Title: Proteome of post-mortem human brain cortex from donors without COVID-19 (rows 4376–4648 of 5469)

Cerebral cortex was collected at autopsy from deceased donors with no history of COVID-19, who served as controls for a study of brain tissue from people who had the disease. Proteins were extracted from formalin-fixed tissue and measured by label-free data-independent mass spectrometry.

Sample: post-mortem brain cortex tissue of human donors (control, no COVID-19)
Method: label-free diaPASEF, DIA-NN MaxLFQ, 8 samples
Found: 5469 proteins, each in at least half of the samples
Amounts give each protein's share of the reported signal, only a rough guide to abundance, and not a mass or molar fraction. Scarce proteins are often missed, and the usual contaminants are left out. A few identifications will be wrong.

rank	symbol	protein_id	description	share (ppm)	seen_in
4376	TATDN3	Q17R31	Deoxyribonuclease TATDN3	16	8/8
4377	CCSAP	Q6IQ19	Centriole, cilia and spindle-associated protein	16	7/8
4378	CDH20	Q9HBT6	Cadherin-20	16	8/8
4379	PUDP	Q08623	Pseudouridine-5'-phosphatase	16	8/8
4380	TNIK	Q9UKE5	TRAF2 and NCK-interacting protein kinase	16	8/8
4381	RNF213	Q63HN8	E3 ubiquitin-protein ligase RNF213	16	7/8
4382	CLN8	Q9UBY8	Protein CLN8	16	7/8
4383	FAM177A1	Q8N128	Protein FAM177A1	16	6/8
4384	TMPO	P42166	Lamina-associated polypeptide 2, isoform alpha	15	7/8
4385	MRPS33	Q9Y291	Small ribosomal subunit protein mS33	15	7/8
4386	METAP1	P53582	Methionine aminopeptidase 1	15	6/8
4387	MTMR10	Q9NXD2	Myotubularin-related protein 10	15	6/8
4388	USP32	Q8NFA0	Ubiquitin carboxyl-terminal hydrolase 32	15	7/8
4389	COG5	Q9UP83	Conserved oligomeric Golgi complex subunit 5	15	7/8
4390	RBM12B	Q8IXT5	RNA-binding protein 12B	15	8/8
4391	H6PD	O95479	GDH/6PGL endoplasmic bifunctional protein	15	7/8
4392	CACNB1	Q02641	Voltage-dependent L-type calcium channel subunit beta-1	15	8/8
4393	MAP6D1	Q9H9H5	MAP6 domain-containing protein 1	15	5/8
4394	GALK2	Q01415	N-acetylgalactosamine kinase	15	5/8
4395	ATRN	O75882	Attractin	15	8/8
4396	UGT8	Q16880	2-hydroxyacylsphingosine 1-beta-galactosyltransferase	15	6/8
4397	SMAD4	Q13485	Mothers against decapentaplegic homolog 4	15	8/8
4398	TLCD4	Q96MV1	TLC domain-containing protein 4	15	6/8
4399	CILP	O75339	Cartilage intermediate layer protein 1	15	8/8
4400	IPO11	Q9UI26	Importin-11	15	8/8
4401	ECHDC2	Q86YB7	Enoyl-CoA hydratase domain-containing protein 2, mitochondrial	15	8/8
4402	ERLEC1	Q96DZ1	Endoplasmic reticulum lectin 1	15	7/8
4403	CNOT3	O75175	CCR4-NOT transcription complex subunit 3	15	6/8
4404	MCTP1	Q6DN14	Multiple C2 and transmembrane domain-containing protein 1	15	7/8
4405	NCBP1	Q09161	Nuclear cap-binding protein subunit 1	15	8/8
4406	CDK17	Q00537	Cyclin-dependent kinase 17	15	7/8
4407	LRFN1	Q9P244	Leucine-rich repeat and fibronectin type III domain-containing protein 1	15	8/8
4408	PIN4	Q9Y237	Peptidyl-prolyl cis-trans isomerase NIMA-interacting 4	15	8/8
4409	CAVIN3	Q969G5	Caveolae-associated protein 3	15	8/8
4410	PRPF40A	O75400	Pre-mRNA-processing factor 40 homolog A	15	8/8
4411	IGLC3	P0DOY3	Immunoglobulin lambda constant 3	15	5/8
4412	HMGCL	P35914	Hydroxymethylglutaryl-CoA lyase, mitochondrial	15	7/8
4413	PDZD11	Q5EBL8	PDZ domain-containing protein 11	15	8/8
4414	DR1	Q01658	Protein Dr1	15	6/8
4415	SMDT1	Q9H4I9	Essential MCU regulator, mitochondrial	15	8/8
4416	SEMA4D	Q92854	Semaphorin-4D	15	8/8
4417	NXF1	Q9UBU9	Nuclear RNA export factor 1	15	7/8
4418	RAB30	Q15771	Ras-related protein Rab-30	15	6/8
4419	MTA2	O94776	Metastasis-associated protein MTA2	15	8/8
4420	SH3PXD2B	A1X283	SH3 and PX domain-containing protein 2B	15	5/8
4421	GRM4	Q14833	Metabotropic glutamate receptor 4	15	6/8
4422	KCND2	Q9NZV8	A-type voltage-gated potassium channel KCND2	15	7/8
4423	FAM234A	Q9H0X4	Protein FAM234A	15	8/8
4424	ATG2A	Q2TAZ0	Autophagy-related protein 2 homolog A	15	7/8
4425	NT5C3B	Q969T7	7-methylguanosine phosphate-specific 5'-nucleotidase	15	7/8
4426	VWA1	Q6PCB0	von Willebrand factor A domain-containing protein 1	15	8/8
4427	SYT17	Q9BSW7	Synaptotagmin-17	15	6/8
4428	XRN2	Q9H0D6	5'-3' exoribonuclease 2	15	8/8
4429	EXD2	Q9NVH0	Exonuclease 3'-5' domain-containing protein 2	15	7/8
4430	STK11	Q15831	Serine/threonine-protein kinase STK11	15	7/8
4431	FOLR2	P14207	Folate receptor beta	15	6/8
4432	KCNH1	O95259	Voltage-gated delayed rectifier potassium channel KCNH1	15	7/8
4433	TBC1D10A	Q9BXI6	TBC1 domain family member 10A	15	7/8
4434	KCNJ4	P48050	Inward rectifier potassium channel 4	15	6/8
4435	FLRT2	O43155	Leucine-rich repeat transmembrane protein FLRT2	15	7/8
4436	UNC45A	Q9H3U1	Protein unc-45 homolog A	15	8/8
4437	CDH6	P55285	Cadherin-6	15	7/8
4438	SLC16A3	O15427	Monocarboxylate transporter 4	15	7/8
4439	MAGI1	Q96QZ7	Membrane-associated guanylate kinase, WW and PDZ domain-containing protein 1	15	7/8
4440	JAK1	P23458	Tyrosine-protein kinase JAK1	15	6/8
4441	DESI1	Q6ICB0	Desumoylating isopeptidase 1	15	8/8
4442	SVOP	Q8N4V2	Synaptic vesicle 2-related protein	15	6/8
4443	EFR3A	Q14156	Protein EFR3 homolog A	15	6/8
4444	MRPL28	Q13084	Large ribosomal subunit protein bL28m	15	7/8
4445	CNNM3	Q8NE01	Metal transporter CNNM3	15	8/8
4446	BCLAF1	Q9NYF8	Bcl-2-associated transcription factor 1	15	7/8
4447	JPH4	Q96JJ6	Junctophilin-4	15	7/8
4448	FOCAD	Q5VW36	Focadhesin	15	7/8
4449	PLXND1	Q9Y4D7	Plexin-D1	15	7/8
4450	COL12A1	Q99715	Collagen alpha-1(XII) chain	15	7/8
4451	TMEM151A	Q8N4L1	Transmembrane protein 151A	15	8/8
4452	UFSP2	Q9NUQ7	Ufm1-specific protease 2	15	7/8
4453	SPHKAP	Q2M3C7	A-kinase anchor protein SPHKAP	15	8/8
4454	ITM2C	Q9NQX7	Integral membrane protein 2C	15	8/8
4455	ADI1	Q9BV57	Acireductone dioxygenase	15	6/8
4456	AGO3	Q9H9G7	Protein argonaute-3	15	8/8
4457	BCAT2	O15382	Branched-chain-amino-acid aminotransferase, mitochondrial	15	8/8
4458	FRYL	O94915	Protein furry homolog-like	15	7/8
4459	RFK	Q969G6	Riboflavin kinase	15	7/8
4460	CACNB3	P54284	Voltage-dependent L-type calcium channel subunit beta-3	15	6/8
4461	PDYN	P01213	Proenkephalin-B	15	5/8
4462	RMND5A	Q9H871	E3 ubiquitin-protein transferase RMND5A	15	7/8
4463	MB	P02144	Myoglobin	15	6/8
4464	IGSF9B	Q9UPX0	Protein turtle homolog B	15	7/8
4465	C2	P06681	Complement C2	15	7/8
4466	TUBG2	Q9NRH3	Tubulin gamma-2 chain	15	5/8
4467	TTYH3	Q9C0H2	Protein tweety homolog 3	15	8/8
4468	HSCB	Q8IWL3	Iron-sulfur cluster co-chaperone protein HscB	15	6/8
4469	MBNL2/MBNL1	Q5VZF2	Muscleblind-like protein 2	15	7/8
4470	MPP3	Q13368	MAGUK p55 subfamily member 3	15	8/8
4471	BIRC6	Q9NR09	Dual E2 ubiquitin-conjugating enzyme/E3 ubiquitin-protein ligase BIRC6	15	7/8
4472	SEC23B	Q15437	Protein transport protein Sec23B	15	8/8
4473	ADGRL2	O95490	Adhesion G protein-coupled receptor L2	15	6/8
4474	MTFP1	Q9UDX5	Mitochondrial fission process protein 1	15	6/8
4475	SLC9A7	Q96T83	Sodium/hydrogen exchanger 7	15	7/8
4476	RASAL2	Q9UJF2	Ras GTPase-activating protein nGAP	15	7/8
4477	RPA2	P15927	Replication protein A 32 kDa subunit	15	8/8
4478	PRKAB1	Q9Y478	5'-AMP-activated protein kinase subunit beta-1	15	7/8
4479	PRRC1	Q96M27	Protein PRRC1	15	8/8
4480	DPH5	Q9H2P9	Diphthine methyl ester synthase	15	7/8
4481	MRPL49	Q13405	Large ribosomal subunit protein mL49	15	8/8
4482	RPS6KA5	O75582	Ribosomal protein S6 kinase alpha-5	14	6/8
4483	OSBPL11	Q9BXB4	Oxysterol-binding protein-related protein 11	14	8/8
4484	TMEM63B	Q5T3F8	Mechanosensitive cation channel TMEM63B	14	6/8
4485	PLOD3	O60568	Multifunctional procollagen lysine hydroxylase and glycosyltransferase LH3	14	7/8
4486	PLEK	P08567	Pleckstrin	14	6/8
4487	ACBD5	Q5T8D3	Acyl-CoA-binding domain-containing protein 5	14	7/8
4488	LGALS8	O00214	Galectin-8	14	8/8
4489	CAMSAP1	Q5T5Y3	Calmodulin-regulated spectrin-associated protein 1	14	6/8
4490	CIB1	Q99828	Calcium and integrin-binding protein 1	14	8/8
4491	CERT1	Q9Y5P4	Ceramide transfer protein	14	8/8
4492	MRPL23	Q16540	Large ribosomal subunit protein uL23m	14	6/8
4493	CRYGD	P07320	Gamma-crystallin D	14	6/8
4494	LRRTM2	O43300	Leucine-rich repeat transmembrane neuronal protein 2	14	6/8
4495	WASHC2A/WASHC2C	Q641Q2	WASH complex subunit 2A	14	8/8
4496	SHC2	P98077	SHC-transforming protein 2	14	8/8
4497	BABAM1	Q9NWV8	BRISC and BRCA1-A complex member 1	14	8/8
4498	TBRG4	Q969Z0	FAST kinase domain-containing protein 4	14	6/8
4499	SDSL	Q96GA7	Serine dehydratase-like	14	5/8
4500	HCN2	Q9UL51	Potassium/sodium hyperpolarization-activated cyclic nucleotide-gated channel 2	14	7/8
4501	ELAVL2/ELAVL3	Q12926	ELAV-like protein 2	14	4/8
4502	ITGAX	P20702	Integrin alpha-X	14	8/8
4503	SRA1	Q9HD15	Steroid receptor RNA activator 1	14	7/8
4504	DAO	P14920	D-amino-acid oxidase	14	4/8
4505	RPRD1A	Q96P16	Regulation of nuclear pre-mRNA domain-containing protein 1A	14	6/8
4506	RANBP9	Q96S59	Ran-binding protein 9	14	7/8
4507	HCLS1	P14317	Hematopoietic lineage cell-specific protein	14	7/8
4508	GRAMD1B	Q3KR37	Protein Aster-B	14	7/8
4509	UCK1	Q9HA47	Uridine-cytidine kinase 1	14	7/8
4510	RASA3	Q14644	Ras GTPase-activating protein 3	14	6/8
4511	DNAJC16	Q9Y2G8	DnaJ homolog subfamily C member 16	14	6/8
4512	TRMT112	Q9UI30	Multifunctional methyltransferase subunit TRM112-like protein	14	8/8
4513	DNAJC3	Q13217	DnaJ homolog subfamily C member 3	14	7/8
4514	ROBO1	Q9Y6N7	Roundabout homolog 1	14	8/8
4515	MAPK14	Q16539	Mitogen-activated protein kinase 14	14	8/8
4516	SKIC3	Q6PGP7	Superkiller complex protein 3	14	7/8
4517	SAMD4B	Q5PRF9	Protein Smaug homolog 2	14	6/8
4518	CDH8	P55286	Cadherin-8	14	6/8
4519	ARHGEF9	O43307	Rho guanine nucleotide exchange factor 9	14	7/8
4520	ABHD17C	Q6PCB6	Alpha/beta hydrolase domain-containing protein 17C	14	6/8
4521	MMAA	Q8IVH4	Methylmalonic aciduria type A protein, mitochondrial	14	8/8
4522	NRP1	O14786	Neuropilin-1	14	7/8
4523	PALLD	Q8WX93	Palladin	14	6/8
4524	MRPS7	Q9Y2R9	Small ribosomal subunit protein uS7m	14	7/8
4525	ECM1	Q16610	Extracellular matrix protein 1	14	8/8
4526	PTPN1	P18031	Tyrosine-protein phosphatase non-receptor type 1	14	8/8
4527	PAXX	Q9BUH6	Protein PAXX	14	8/8
4528	MRPL40	Q9NQ50	Large ribosomal subunit protein mL40	14	6/8
4529	NPDC1	Q9NQX5	Neural proliferation differentiation and control protein 1	14	6/8
4530	EXOSC2	Q13868	Exosome complex component RRP4	14	8/8
4531	RB1CC1	Q8TDY2	RB1-inducible coiled-coil protein 1	14	7/8
4532	RFTN2	Q52LD8	Raftlin-2	14	8/8
4533	IL1RAPL1	Q9NZN1	Interleukin-1 receptor accessory protein-like 1	14	7/8
4534	PITPNM2	Q9BZ72	Membrane-associated phosphatidylinositol transfer protein 2	14	6/8
4535	NUDT18	Q6ZVK8	8-oxo-dGDP phosphatase NUDT18	14	8/8
4536	PALS1	Q8N3R9	Protein PALS1	14	5/8
4537	BTD	P43251	Biotinidase	14	7/8
4538	NAA50	Q9GZZ1	N-alpha-acetyltransferase 50	14	8/8
4539	WDR81	Q562E7	WD repeat-containing protein 81	14	8/8
4540	PRKN	O60260	E3 ubiquitin-protein ligase parkin	14	6/8
4541	TRUB1	Q8WWH5	Pseudouridylate synthase TRUB1	14	7/8
4542	AMIGO1	Q86WK6	Amphoterin-induced protein 1	14	7/8
4543	LRRFIP2	Q9Y608	Leucine-rich repeat flightless-interacting protein 2	14	8/8
4544	MRPL18	Q9H0U6	Large ribosomal subunit protein uL18m	14	6/8
4545	POFUT2	Q9Y2G5	GDP-fucose protein O-fucosyltransferase 2	14	7/8
4546	ERLIN1	O75477	Erlin-1	14	6/8
4547	LPAR1	Q92633	Lysophosphatidic acid receptor 1	14	6/8
4548	RECQL	P46063	ATP-dependent DNA helicase Q1	14	7/8
4549	UCKL1	Q9NWZ5	Uridine-cytidine kinase-like 1	14	6/8
4550	RELL2	Q8NC24	RELT-like protein 2	14	7/8
4551	CHM	P24386	Rab proteins geranylgeranyltransferase component A 1	14	8/8
4552	PEX19	P40855	Peroxisomal biogenesis factor 19	14	5/8
4553	PCNP	Q8WW12	PEST proteolytic signal-containing nuclear protein	14	8/8
4554	TRA2A	Q13595	Transformer-2 protein homolog alpha	14	5/8
4555	ANO8	Q9HCE9	Anoctamin-8	14	8/8
4556	SAMD14	Q8IZD0	Sterile alpha motif domain-containing protein 14	14	4/8
4557	PHYKPL	Q8IUZ5	5-phosphohydroxy-L-lysine phospho-lyase	14	7/8
4558	ABLIM3	O94929	Actin-binding LIM protein 3	14	8/8
4559	CPEB3	Q8NE35	Cytoplasmic polyadenylation element-binding protein 3	14	6/8
4560	KCNJ10	P78508	ATP-sensitive inward rectifier potassium channel 10	14	6/8
4561	CNTN3	Q9P232	Contactin-3	14	7/8
4562	SLC39A6	Q13433	Zinc transporter ZIP6	14	6/8
4563	BRIX1	Q8TDN6	Ribosome biogenesis protein BRX1 homolog	14	8/8
4564	LPP	Q93052	Lipoma-preferred partner	14	6/8
4565	ATG13	O75143	Autophagy-related protein 13	14	8/8
4566	CELF3	Q5SZQ8	CUGBP Elav-like family member 3	14	5/8
4567	NUP62	P37198	Nuclear pore glycoprotein p62	14	6/8
4568	AGPS	O00116	Alkyldihydroxyacetonephosphate synthase, peroxisomal	14	8/8
4569	GLUD2	P49448	Glutamate dehydrogenase 2, mitochondrial	14	6/8
4570	CCDC91	Q7Z6B0	Coiled-coil domain-containing protein 91	14	6/8
4571	ARVCF	O00192	Splicing regulator ARVCF	14	7/8
4572	ATG101	Q9BSB4	Autophagy-related protein 101	14	7/8
4573	LRFN2	Q9ULH4	Leucine-rich repeat and fibronectin type-III domain-containing protein 2	13	8/8
4574	AAMDC	Q9H7C9	Mth938 domain-containing protein	13	7/8
4575	PDLIM3	Q53GG5	PDZ and LIM domain protein 3	13	7/8
4576	PPP2R1B	P30154	Serine/threonine-protein phosphatase 2A 65 kDa regulatory subunit A beta isoform	13	6/8
4577	KPNA1	P52294	Importin subunit alpha-5	13	7/8
4578	LTN1	O94822	E3 ubiquitin-protein ligase listerin	13	7/8
4579	SNX25	Q9H3E2	Sorting nexin-25	13	8/8
4580	DPM3	Q9P2X0	Dolichol-phosphate mannosyltransferase subunit 3	13	8/8
4581	GAR1	Q9NY12	H/ACA ribonucleoprotein complex subunit 1	13	7/8
4582	PRRC2A	P48634	Protein PRRC2A	13	6/8
4583	GPC6	Q9Y625	Glypican-6	13	8/8
4584	FEZ1	Q99689	Fasciculation and elongation protein zeta-1	13	6/8
4585	HDGFL2	Q7Z4V5	Hepatoma-derived growth factor-related protein 2	13	8/8
4586	SORBS3	O60504	Vinexin	13	6/8
4587	LUC7L/LUC7L2	Q9NQ29	Putative RNA-binding protein Luc7-like 1	13	8/8
4588	TRAPPC14	Q8WVR3	Trafficking protein particle complex subunit 14	13	8/8
4589	HERC2	O95714	E3 ubiquitin-protein ligase HERC2	13	7/8
4590	LRRC8D	Q7L1W4	Volume-regulated anion channel subunit LRRC8D	13	7/8
4591	CARD19	Q96LW7	Caspase recruitment domain-containing protein 19	13	7/8
4592	CBX5	P45973	Chromobox protein homolog 5	13	7/8
4593	RIT2	Q99578	GTP-binding protein Rit2	13	7/8
4594	WWOX	Q9NZC7	WW domain-containing oxidoreductase	13	7/8
4595	DGKA	P23743	Diacylglycerol kinase alpha	13	6/8
4596	TRAPPC11	Q7Z392	Trafficking protein particle complex subunit 11	13	8/8
4597	MICALL1	Q8N3F8	MICAL-like protein 1	13	7/8
4598	IRF9	Q00978	Interferon regulatory factor 9	13	4/8
4599	TDRKH	Q9Y2W6	Tudor and KH domain-containing protein	13	8/8
4600	MRPS30	Q9NP92	Large ribosomal subunit protein mL65	13	7/8
4601	HYCC1	Q9BYI3	Hyccin	13	5/8
4602	TTC38	Q5R3I4	Tetratricopeptide repeat protein 38	13	8/8
4603	ATXN3	P54252	Ataxin-3	13	7/8
4604	OTUD6B	Q8N6M0	Deubiquitinase OTUD6B	13	7/8
4605	OSBPL6	Q9BZF3	Oxysterol-binding protein-related protein 6	13	7/8
4606	TMT1B	Q6UX53	Thiol S-methyltransferase TMT1B	13	7/8
4607	IGHV3OR16-12_HUMAN	A0A075B7B8	Immunoglobulin heavy variable 3/OR16-12 (non-functional)	13	6/8
4608	MCUR1	Q96AQ8	Mitochondrial calcium uniporter regulator 1	13	7/8
4609	MFSD6	Q6ZSS7	Major facilitator superfamily domain-containing protein 6	13	7/8
4610	GRIK3	Q13003	Glutamate receptor ionotropic, kainate 3	13	5/8
4611	RUFY1	Q96T51	RUN and FYVE domain-containing protein 1	13	7/8
4612	SORCS3	Q9UPU3	VPS10 domain-containing receptor SorCS3	13	6/8
4613	ROCK1	Q13464	Rho-associated protein kinase 1	13	5/8
4614	URM1	Q9BTM9	Ubiquitin-related modifier 1	13	5/8
4615	RMDN1	Q96DB5	Regulator of microtubule dynamics protein 1	13	8/8
4616	CDH18	Q13634	Cadherin-18	13	7/8
4617	PAPSS1	O43252	Bifunctional 3'-phosphoadenosine 5'-phosphosulfate synthase 1	13	7/8
4618	MFSD10	Q14728	Major facilitator superfamily domain-containing protein 10	13	8/8
4619	STAMBPL1	Q96FJ0	AMSH-like protease	13	8/8
4620	COA7	Q96BR5	Cytochrome c oxidase assembly factor 7	13	5/8
4621	ACE	P12821	Angiotensin-converting enzyme	13	6/8
4622	CACNG3	O60359	Voltage-dependent calcium channel gamma-3 subunit	13	6/8
4623	TCOF1	Q13428	Treacle protein	13	8/8
4624	KCNJ6	P48051	G protein-activated inward rectifier potassium channel 2	13	4/8
4625	SNX7	Q9UNH6	Sorting nexin-7	13	7/8
4626	ANO3	Q9BYT9	Anoctamin-3	13	5/8
4627	SSH3	Q8TE77	Protein phosphatase Slingshot homolog 3	13	8/8
4628	USP19	O94966	Ubiquitin carboxyl-terminal hydrolase 19	13	7/8
4629	RETSAT	Q6NUM9	All-trans-retinol 13,14-reductase	13	6/8
4630	BORCS6	Q96GS4	BLOC-1-related complex subunit 6	13	8/8
4631	POLR2C	P19387	DNA-directed RNA polymerase II subunit RPB3	13	5/8
4632	PUS1	Q9Y606	Pseudouridylate synthase 1 homolog	13	7/8
4633	DNASE2	O00115	Deoxyribonuclease-2-alpha	13	8/8
4634	SART1	O43290	U4/U6.U5 tri-snRNP-associated protein 1	13	6/8
4635	PKP2	Q99959	Plakophilin-2	13	5/8
4636	RTKN	Q9BST9	Rhotekin	13	4/8
4637	ANTXR1	Q9H6X2	Anthrax toxin receptor 1	13	8/8
4638	SERPINF2	P08697	Alpha-2-antiplasmin	13	5/8
4639	COX15	Q7KZN9	Heme A synthase COX15	13	8/8
4640	SBF2	Q86WG5	Myotubularin-related protein 13	13	6/8
4641	CHKB	Q9Y259	Choline/ethanolamine kinase	13	6/8
4642	LRRC73	Q5JTD7	Leucine-rich repeat-containing protein 73	13	6/8
4643	FMNL1	O95466	Formin-like protein 1	13	6/8
4644	PPP1R2	P41236	Protein phosphatase inhibitor 2	13	7/8
4645	NLGN4X/NLGN4Y	Q8N0W4	Neuroligin-4, X-linked	13	6/8
4646	PUM1	Q14671	Pumilio homolog 1	13	6/8
4647	RUNDC3B	Q96NL0	RUN domain-containing protein 3B	13	6/8
4648	TMEM132E	Q6IEE7	Transmembrane protein 132E	13	7/8